PIRL4 – Plant intracellular Ras-group-related LRR protein 4, Arabidopsis thaliana

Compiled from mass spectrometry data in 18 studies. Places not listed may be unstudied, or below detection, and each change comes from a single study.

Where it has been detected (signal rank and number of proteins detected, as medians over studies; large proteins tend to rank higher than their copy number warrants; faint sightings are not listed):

* shoot  #1600 of 4400 (3 studies, 1000 to 2900)
* seedling  #2500 of 5400 (5 studies, 810 to 3600)
* leaf  #2200 of 3800 (2 studies, 2100 to 2300)
* leaf epidermis  #2500 of 3700 (1 study)
* root  #3800 of 7800 (2 studies, 2600 to 5000)
* whole plant  #3700 of 6300 (3 studies, 2900 to 4300)

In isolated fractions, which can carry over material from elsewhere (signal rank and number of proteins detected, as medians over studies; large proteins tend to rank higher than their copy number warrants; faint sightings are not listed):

* root, plasma membrane  #660 of 4800 (1 study)

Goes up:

* carbon starvation vs control with carbon — Arabidopsis thaliana Col-0 plants — 2.1-fold (n=4)

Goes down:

* 96 h white light vs 0 h (etiolated) — whole seedlings of Arabidopsis thaliana Col-0 grown 3 days in the dark — 1.9-fold (n=3)
* bpg2 mutant with heterozygous uS10c deletion vs wild type — 3-day-old Arabidopsis thaliana seedlings — 2.5-fold (n=3)
* proUBQ10::sfGFP-MfnG (OMY-producing) vs wild type — shoots of 14-day-old Arabidopsis thaliana seedlings grown on MS Gelzan plates — 1.8-fold (n=3)
* nitrogen starvation vs control with nitrogen, in atg5 knockout — Arabidopsis thaliana plants — 2.1-fold (n=4)
* nitrogen starvation vs control with nitrogen, in atg7 knockout — Arabidopsis thaliana plants — 2.8-fold (n=4)

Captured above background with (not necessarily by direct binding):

* CASP1-TurboID vs cytosolic TurboID — streptavidin pull-downs from roots of Arabidopsis thaliana seedlings fed biotin — 12-fold (n=3)
* TurboID-YFP-LTI6b pull-down vs untagged rhm1-1 background — streptavidin pull-downs from biotin-treated rhm1-1 mutant seedlings expressing TurboID-YFP-LTI6b vs streptavidin pull-downs from biotin-treated rhm1-1 mutant seedlings without TurboID construct — quantified only in LTI6b in rhm1-1 (n=3)
* TurboID-ROP6 pull-down vs TurboID-YFP alone, both mock-treated — streptavidin pull-downs from 7-day-old Arabidopsis thaliana seedlings expressing TurboID-Venus-ROP6 vs streptavidin pull-downs from 7-day-old Arabidopsis thaliana seedlings expressing TurboID-YFP — 31-fold (n=3)